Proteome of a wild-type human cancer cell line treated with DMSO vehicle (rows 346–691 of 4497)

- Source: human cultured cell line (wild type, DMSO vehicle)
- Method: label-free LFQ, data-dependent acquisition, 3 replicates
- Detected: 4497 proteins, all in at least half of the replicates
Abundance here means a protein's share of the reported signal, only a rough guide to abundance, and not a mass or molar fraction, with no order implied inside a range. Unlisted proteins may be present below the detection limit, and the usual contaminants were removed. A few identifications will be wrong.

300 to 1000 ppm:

| Gene | Name |
| --- | --- |
| ABCE1 | ATP-binding cassette sub-family E member 1 |
| ABCF1 | ATP-binding cassette sub-family F member 1 |
| ACAT2 | Acetyl-CoA acetyltransferase, cytosolic |
| ACO2 | Aconitate hydratase, mitochondrial |
| ACTN1 | Alpha-actinin-1 |
| ACTR2 | Actin-related protein 2 |
| ACTR3 | Actin-related protein 3 |
| ADAR | Double-stranded RNA-specific adenosine deaminase |
| ADH5 | Alcohol dehydrogenase class-3 |
| AHSA1 | Activator of 90 kDa heat shock protein ATPase homolog 1 |
| ALDH18A1 | Delta-1-pyrroline-5-carboxylate synthase |
| ALDOC | Fructose-bisphosphate aldolase C |
| ALYREF | THO complex subunit 4 |
| ANP32A | Acidic leucine-rich nuclear phosphoprotein 32 family member A |
| ANP32B | Acidic leucine-rich nuclear phosphoprotein 32 family member B |
| ANXA5 | Annexin A5 |
| AP2B1 | AP-2 complex subunit beta |
| APEX1 | DNA repair nuclease/redox regulator APEX1 |
| APRT | Adenine phosphoribosyltransferase |
| ARCN1 | Coatomer subunit delta |
| ARF1/ARF3 | ADP-ribosylation factor 1 |
| ARMT1 | Damage-control phosphatase ARMT1 |
| ARPC1B | Actin-related protein 2/3 complex subunit 1B |
| ASS1 | Argininosuccinate synthase |
| ATP1A1 | Sodium/potassium-transporting ATPase subunit alpha-1 |
| ATP5F1C | ATP synthase F(1) complex subunit gamma, mitochondrial |
| ATP5PB | ATP synthase peripheral stalk subunit b, mitochondrial |
| ATP5PD | ATP synthase peripheral stalk subunit d, mitochondrial |
| ATP5PO | ATP synthase peripheral stalk subunit OSCP, mitochondrial |
| ATP6V1A | V-type proton ATPase catalytic subunit A |
| BASP1 | Brain acid soluble protein 1 |
| BCAP31 | B-cell receptor-associated protein 31 |
| BICD2 | Protein bicaudal D homolog 2 |
| BLVRB | Flavin reductase (NADPH) |
| BUB3 | Mitotic checkpoint protein BUB3 |
| BZW1 | eIF5-mimic protein 2 |
| CAPN1 | Calpain-1 catalytic subunit |
| CAPZA1 | F-actin-capping protein subunit alpha-1 |
| CBR1 | Carbonyl reductase [NADPH] 1 |
| CBX5 | Chromobox protein homolog 5 |
| CDC37 | Hsp90 co-chaperone Cdc37 |
| CDK1 | Cyclin-dependent kinase 1 |
| CKMT1A | Creatine kinase U-type, mitochondrial |
| CLUH | Clustered mitochondria protein homolog |
| CNBP | CCHC-type zinc finger nucleic acid binding protein |
| COMT | Catechol O-methyltransferase |
| COPB1 | Coatomer subunit beta |
| COPB2 | Coatomer subunit beta' |
| COPG1 | Coatomer subunit gamma-1 |
| COTL1 | Coactosin-like protein |
| COX4I1 | Cytochrome c oxidase subunit 4 isoform 1, mitochondrial |
| CSRP1 | Cysteine and glycine-rich protein 1 |
| CSTB | Cystatin-B |
| DARS1 | Aspartate--tRNA ligase, cytoplasmic |
| DBI | Acyl-CoA-binding protein |
| DBN1 | Drebrin |
| DDOST | Dolichyl-diphosphooligosaccharide--protein glycosyltransferase 48 kDa subunit |
| DDX1 | ATP-dependent RNA helicase DDX1 |
| DDX17 | Probable ATP-dependent RNA helicase DDX17 |
| DDX46 | Probable ATP-dependent RNA helicase DDX46 |
| DDX6 | Probable ATP-dependent RNA helicase DDX6 |
| DECR1 | 2,4-dienoyl-CoA reductase [(3E)-enoyl-CoA-producing], mitochondrial |
| DHX15 | ATP-dependent RNA helicase DHX15 |
| DNAJA1 | DnaJ homolog subfamily A member 1 |
| DPP3 | Dipeptidyl peptidase 3 |
| DSTN | Destrin |
| DUT | Deoxyuridine 5'-triphosphate nucleotidohydrolase, mitochondrial |
| ECH1 | Delta(3,5)-Delta(2,4)-dienoyl-CoA isomerase, mitochondrial |
| EFTUD2 | 116 kDa U5 small nuclear ribonucleoprotein component |
| EIF2S1 | Eukaryotic translation initiation factor 2 subunit 1 |
| EIF2S2 | Eukaryotic translation initiation factor 2 subunit 2 |
| EIF3C/EIF3CL | Eukaryotic translation initiation factor 3 subunit C |
| EIF3D | Eukaryotic translation initiation factor 3 subunit D |
| EIF3E | Eukaryotic translation initiation factor 3 subunit E |
| EIF3I | Eukaryotic translation initiation factor 3 subunit I |
| EIF3L | Eukaryotic translation initiation factor 3 subunit L |
| EIF4H | Eukaryotic translation initiation factor 4H |
| EIF5B | Eukaryotic translation initiation factor 5B |
| ELAVL1 | ELAV-like protein 1 |
| EPCAM | Epithelial cell adhesion molecule |
| ESD | S-formylglutathione hydrolase |
| ETF1 | Eukaryotic peptide chain release factor subunit 1 |
| ETFB | Electron transfer flavoprotein subunit beta |
| EZR | Ezrin |
| FBL | rRNA 2'-O-methyltransferase fibrillarin |
| FBP1 | Fructose-1,6-bisphosphatase 1 |
| FH | Fumarate hydratase, mitochondrial |
| FKBP3 | Peptidyl-prolyl cis-trans isomerase FKBP3 |
| G3BP1 | Ras GTPase-activating protein-binding protein 1 |
| GARS1 | Glycine--tRNA ligase |
| GEMIN5 | Gem-associated protein 5 |
| GLO1 | Lactoylglutathione lyase |
| GLUD1/GLUD2 | Glutamate dehydrogenase 1, mitochondrial |
| GOT1 | Aspartate aminotransferase, cytoplasmic |
| GSPT1 | Eukaryotic peptide chain release factor GTP-binding subunit ERF3A |
| GSTO1 | Glutathione S-transferase omega-1 |
| GTF2I | General transcription factor II-I |
| GTPBP4 | GTP-binding protein 4 |
| H2BC21/H2BC3/H2BC17/… | Histone H2B type 2-E |
| HADHB | Trifunctional enzyme subunit beta, mitochondrial |
| HDAC1 | Histone deacetylase 1 |
| HDLBP | Vigilin |
| HINT1 | Adenosine 5'-monophosphoramidase HINT1 |
| HMGN1 | Non-histone chromosomal protein HMG-14 |
| HNRNPF | Heterogeneous nuclear ribonucleoprotein F |
| HNRNPR | Heterogeneous nuclear ribonucleoprotein R |
| HNRNPUL2 | Heterogeneous nuclear ribonucleoprotein U-like protein 2 |
| HSD17B10 | 3-hydroxyacyl-CoA dehydrogenase type-2 |
| HSD17B4 | Peroxisomal multifunctional enzyme type 2 |
| IARS1 | Isoleucine--tRNA ligase, cytoplasmic |
| IMMT | MICOS complex subunit MIC60 |
| IPO4 | Importin-4 |
| IPO7 | Importin-7 |
| KIF5B | Kinesin-1 heavy chain |
| KPNA2 | Importin subunit alpha-1 |
| LARS1 | Leucine--tRNA ligase, cytoplasmic |
| LGALS1 | Galectin-1 |
| LMAN2 | Vesicular integral-membrane protein VIP36 |
| LMNB2 | Lamin-B2 |
| LRRC59 | Leucine-rich repeat-containing protein 59 |
| LTA4H | Leukotriene A-4 hydrolase |
| LUC7L2 | Putative RNA-binding protein Luc7-like 2 |
| MAP4 | Microtubule-associated protein 4 |
| MAPRE1 | Microtubule-associated protein RP/EB family member 1 |
| MARS1 | Methionine--tRNA ligase, cytoplasmic |
| MAT2A | S-adenosylmethionine synthase isoform type-2 |
| MT-CO2 | Cytochrome c oxidase subunit 2 |
| MYBBP1A | Myb-binding protein 1A |
| MYL6 | Myosin light polypeptide 6 |
| MYO1C | Unconventional myosin-Ic |
| MYOF | Myoferlin |
| NAA15 | N-alpha-acetyltransferase 15, NatA auxiliary subunit |
| NACA | Nascent polypeptide-associated complex subunit alpha, muscle-specific form |
| NAMPT | Nicotinamide phosphoribosyltransferase |
| NARS1 | Asparagine--tRNA ligase, cytoplasmic |
| NASP | Nuclear autoantigenic sperm protein |
| NDUFS1 | NADH-ubiquinone oxidoreductase 75 kDa subunit, mitochondrial |
| NOLC1 | Nucleolar and coiled-body phosphoprotein 1 |
| NOP56 | Nucleolar protein 56 |
| NSUN2 | RNA cytosine C(5)-methyltransferase NSUN2 |
| NUCKS1 | Nuclear ubiquitous casein and cyclin-dependent kinase substrate 1 |
| NUDC | Nuclear migration protein nudC |
| NUP210 | Nuclear pore membrane glycoprotein 210 |
| NUTF2 | Nuclear transport factor 2 |
| OLA1 | Obg-like ATPase 1 |
| PAK2 | Serine/threonine-protein kinase PAK 2 |
| PAPSS2 | Bifunctional 3'-phosphoadenosine 5'-phosphosulfate synthase 2 |
| PDCD6IP | Programmed cell death 6-interacting protein |
| PFKL | ATP-dependent 6-phosphofructokinase, liver type |
| PLS3 | Plastin-3 |
| PNP | Purine nucleoside phosphorylase |
| PPM1G | Protein phosphatase 1G |
| PPP2CB | Serine/threonine-protein phosphatase 2A catalytic subunit beta isoform |
| PPP6R2 | Serine/threonine-protein phosphatase 6 regulatory subunit 2 |
| PRDX3 | Thioredoxin-dependent peroxide reductase, mitochondrial |
| PRDX4 | Peroxiredoxin-4 |
| PRDX5 | Peroxiredoxin-5, mitochondrial |
| PRMT5 | Protein arginine N-methyltransferase 5 |
| PSMA4 | Proteasome subunit alpha type-4 |
| PSMA6 | Proteasome subunit alpha type-6 |
| PSMA7 | Proteasome subunit alpha type-7 |
| PSMB1 | Proteasome subunit beta type-1 |
| PSMB5 | Proteasome subunit beta type-5 |
| PSMC3 | 26S proteasome regulatory subunit 6A |
| PSMC4 | 26S proteasome regulatory subunit 6B |
| PSMC5 | 26S proteasome regulatory subunit 8 |
| PSMC6 | 26S proteasome regulatory subunit 10B |
| PSMD12 | 26S proteasome non-ATPase regulatory subunit 12 |
| PSMD13 | 26S proteasome non-ATPase regulatory subunit 13 |
| PSMD3 | 26S proteasome non-ATPase regulatory subunit 3 |
| PSMD6 | 26S proteasome non-ATPase regulatory subunit 6 |
| PSME1 | Proteasome activator complex subunit 1 |
| PSPC1 | Paraspeckle component 1 |
| PUF60 | Poly(U)-binding-splicing factor PUF60 |
| QARS1 | Glutamine--tRNA ligase |
| RAB14 | Ras-related protein Rab-14 |
| RAB6A | Ras-related protein Rab-6A |
| RAB7A | Ras-related protein Rab-7a |
| RAD23B | UV excision repair protein RAD23 homolog B |
| RANBP1 | Ran-specific GTPase-activating protein |
| RCC1 | Regulator of chromosome condensation |
| REEP4 | Receptor expression-enhancing protein 4 |
| RNH1 | Ribonuclease inhibitor |
| RPL21 | Large ribosomal subunit protein eL21 |
| RPL22 | Large ribosomal subunit protein eL22 |
| RPL29 | Large ribosomal subunit protein eL29 |
| RPL31 | Large ribosomal subunit protein eL31 |
| RPL35 | Large ribosomal subunit protein uL29 |
| RPL36 | Large ribosomal subunit protein eL36 |
| RPL36AL | Ribosomal protein eL42-like |
| RPL37A | Large ribosomal subunit protein eL43 |
| RPN2 | Dolichyl-diphosphooligosaccharide--protein glycosyltransferase subunit 2 |
| RPS15 | Small ribosomal subunit protein uS19 |
| RPS21 | Small ribosomal subunit protein eS21 |
| RPS23 | Small ribosomal subunit protein uS12 |
| RPS24 | Small ribosomal subunit protein eS24 |
| RPS26/RPS26P11 | Small ribosomal subunit protein eS26 |
| RPS27 | Small ribosomal subunit protein eS27 |
| RPS28 | Small ribosomal subunit protein eS28 |
| RRBP1 | Ribosome-binding protein 1 |
| RRM1 | Ribonucleoside-diphosphate reductase large subunit |
| RTCB | RNA-splicing ligase RtcB homolog |
| RUVBL2 | RuvB-like 2 |
| SARS1 | Serine--tRNA ligase, cytoplasmic |
| SDHA | Succinate dehydrogenase [ubiquinone] flavoprotein subunit, mitochondrial |
| SF3A1 | Splicing factor 3A subunit 1 |
| SFXN1 | Sideroflexin-1 |
| SLC25A5 | ADP/ATP translocase 2 |
| SLC7A5 | Large neutral amino acids transporter small subunit 1 |
| SMARCA5 | SWI/SNF-related matrix-associated actin-dependent regulator of chromatin subfamily A member 5 |
| SMC3 | Structural maintenance of chromosomes protein 3 |
| SNRNP70 | U1 small nuclear ribonucleoprotein 70 kDa |
| SNRPB | Small nuclear ribonucleoprotein-associated proteins B and B' |
| SNRPD2 | Small nuclear ribonucleoprotein Sm D2 |
| SPTBN1 | Spectrin beta chain, non-erythrocytic 1 |
| SRM | Spermidine synthase |
| SRP9 | Signal recognition particle 9 kDa protein |
| SRRM2 | Serine/arginine repetitive matrix protein 2 |
| SRRT | Serrate RNA effector molecule homolog |
| SRSF1 | Serine/arginine-rich splicing factor 1 |
| SRSF2 | Serine/arginine-rich splicing factor 2 |
| SRSF3 | Serine/arginine-rich splicing factor 3 |
| SRSF6 | Serine/arginine-rich splicing factor 6 |
| SRSF7 | Serine/arginine-rich splicing factor 7 |
| SSRP1 | FACT complex subunit SSRP1 |
| ST13/ST13P5/ST13P4 | Hsc70-interacting protein |
| STMN1 | Stathmin |
| SUB1 | Activated RNA polymerase II transcriptional coactivator p15 |
| SUPT16H | FACT complex subunit SPT16 |
| TCOF1 | Treacle protein |
| TFRC | Transferrin receptor protein 1 |
| TLN1 | Talin-1 |
| TPM3 | Tropomyosin alpha-3 chain |
| TPR | Nucleoprotein TPR |
| TUBB6 | Tubulin beta-6 chain |
| TXNDC5 | Thioredoxin domain-containing protein 5 |
| TXNRD1 | Thioredoxin reductase 1, cytoplasmic |
| U2AF2 | Splicing factor U2AF 65 kDa subunit |
| UBA2 | SUMO-activating enzyme subunit 2 |
| UBAP2L | Ubiquitin-associated protein 2-like |
| UBE2L3 | Ubiquitin-conjugating enzyme E2 L3 |
| UPF1 | Regulator of nonsense transcripts 1 |
| USP14 | Ubiquitin carboxyl-terminal hydrolase 14 |
| USP5 | Ubiquitin carboxyl-terminal hydrolase 5 |
| USP7 | Ubiquitin carboxyl-terminal hydrolase 7 |
| VAPA | Vesicle-associated membrane protein-associated protein A |
| VARS1 | Valine--tRNA ligase |
| VCL | Vinculin |
| VPS35 | Vacuolar protein sorting-associated protein 35 |
| WDR1 | WD repeat-containing protein 1 |
| YWHAB | 14-3-3 protein beta/alpha |

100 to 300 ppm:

| Gene | Name |
| --- | --- |
| ACAA2 | 3-ketoacyl-CoA thiolase, mitochondrial |
| ADI1 | Acireductone dioxygenase |
| ADK | Adenosine kinase |
| AIFM1 | Apoptosis-inducing factor 1, mitochondrial |
| AIMP1 | Aminoacyl tRNA synthase complex-interacting multifunctional protein 1 |
| ALDH9A1 | 4-trimethylaminobutyraldehyde dehydrogenase |
| AP2A1 | AP-2 complex subunit alpha-1 |
| ARHGDIA | Rho GDP-dissociation inhibitor 1 |
| BAZ1A | Bromodomain adjacent to zinc finger domain protein 1A |
| BCLAF1 | Bcl-2-associated transcription factor 1 |
| CALU | Calumenin |
| CAPRIN1 | Caprin-1 |
| CAPZB | F-actin-capping protein subunit beta |
| CBS | Cystathionine beta-synthase |
| CCAR2 | Cell cycle and apoptosis regulator protein 2 |
| CKAP4 | Cytoskeleton-associated protein 4 |
| CKAP5 | Cytoskeleton-associated protein 5 |
| CPT1A | Carnitine O-palmitoyltransferase 1, liver isoform |
| DCTPP1 | dCTP pyrophosphatase 1 |
| DCXR | L-xylulose reductase |
| DDX39B | Spliceosome RNA helicase DDX39B |
| DEK | Protein DEK |
| DIAPH1 | Protein diaphanous homolog 1 |
| DNAJB1 | DnaJ homolog subfamily B member 1 |
| EIF3F | Eukaryotic translation initiation factor 3 subunit F |
| EIF3M | Eukaryotic translation initiation factor 3 subunit M |
| EIF5 | Eukaryotic translation initiation factor 5 |
| ESYT1 | Extended synaptotagmin-1 |
| GET3 | ATPase GET3 |
| GFPT1 | Glutamine--fructose-6-phosphate aminotransferase [isomerizing] 1 |
| GLG1 | Golgi apparatus protein 1 |
| GLOD4 | Glyoxalase domain-containing protein 4 |
| GLRX3 | Glutaredoxin-3 |
| GPD2 | Glycerol-3-phosphate dehydrogenase, mitochondrial |
| GSR | Glutathione reductase, mitochondrial |
| HADH | Hydroxyacyl-coenzyme A dehydrogenase, mitochondrial |
| HARS1 | Histidine--tRNA ligase, cytoplasmic |
| HCFC1 | Host cell factor 1 |
| HNRNPH3 | Heterogeneous nuclear ribonucleoprotein H3 |
| HNRNPUL1 | Heterogeneous nuclear ribonucleoprotein U-like protein 1 |
| HPRT1 | Hypoxanthine-guanine phosphoribosyltransferase |
| JUP | Junction plakoglobin |
| KHDRBS1 | KH domain-containing, RNA-binding, signal transduction-associated protein 1 |
| LETM1 | Mitochondrial proton/calcium exchanger protein |
| MSH6 | DNA mismatch repair protein Msh6 |
| MTA2 | Metastasis-associated protein MTA2 |
| NAT10 | RNA cytidine acetyltransferase |
| NOP2 | 28S rRNA (cytosine(4447)-C(5))-methyltransferase |
| NOP58 | Nucleolar protein 58 |
| OAT | Ornithine aminotransferase, mitochondrial |
| OTUB1 | Ubiquitin thioesterase OTUB1 |
| PDCD4 | Programmed cell death protein 4 |
| PGAM5 | Serine/threonine-protein phosphatase PGAM5, mitochondrial |
| PITRM1 | Presequence protease, mitochondrial |
| PPIF | Peptidyl-prolyl cis-trans isomerase F, mitochondrial |
| PSMA2 | Proteasome subunit alpha type-2 |
| PSMA3 | Proteasome subunit alpha type-3 |
| PSME2 | Proteasome activator complex subunit 2 |
| PYGB | Glycogen phosphorylase, brain form |
| RAB11B | Ras-related protein Rab-11B |
| RAB1B/RAB1C | Ras-related protein Rab-1B |
| RAB5C | Ras-related protein Rab-5C |
| RBM14 | RNA-binding protein 14 |
| RBM39 | RNA-binding protein 39 |
| RHOA | Transforming protein RhoA |
| RNPEP | Aminopeptidase B |
| RPA1 | Replication protein A 70 kDa DNA-binding subunit |
| RPL38 | Large ribosomal subunit protein eL38 |
| S100A13 | Protein S100-A13 |
| SAE1 | SUMO-activating enzyme subunit 1 |
| SART3 | Spliceosome associated factor 3, U4/U6 recycling protein |
| SEC13 | Protein SEC13 homolog |
| SEPTIN2 | Septin-2 |
| SEPTIN7 | Septin-7 |
| SEPTIN9 | Septin-9 |
| SLC25A13 | Electrogenic aspartate/glutamate antiporter SLC25A13, mitochondrial |
| SMC2 | Structural maintenance of chromosomes protein 2 |
| SMC4 | Structural maintenance of chromosomes protein 4 |
| SNRPA | U1 small nuclear ribonucleoprotein A |
| SNRPD3 | Small nuclear ribonucleoprotein Sm D3 |
| SNRPG/SNRPGP15 | Small nuclear ribonucleoprotein G |
| SORD | Sorbitol dehydrogenase |
| SSBP1 | Single-stranded DNA-binding protein, mitochondrial |
| TARDBP | TAR DNA-binding protein 43 |
| TBCA | Tubulin-specific chaperone A |
| TMED10 | Transmembrane emp24 domain-containing protein 10 |
| TMOD3 | Tropomodulin-3 |
| TOMM40 | Mitochondrial import receptor subunit TOM40 homolog |
| TRIM25 | E3 ubiquitin/ISG15 ligase TRIM25 |
| TRIM33 | E3 ubiquitin-protein ligase TRIM33 |
| TRIP6 | Thyroid receptor-interacting protein 6 |
| UBE2I | SUMO-conjugating enzyme UBC9 |
| USP10 | Ubiquitin carboxyl-terminal hydrolase 10 |
| XRN2 | 5'-3' exoribonuclease 2 |
| YARS1 | Tyrosine--tRNA ligase, cytoplasmic |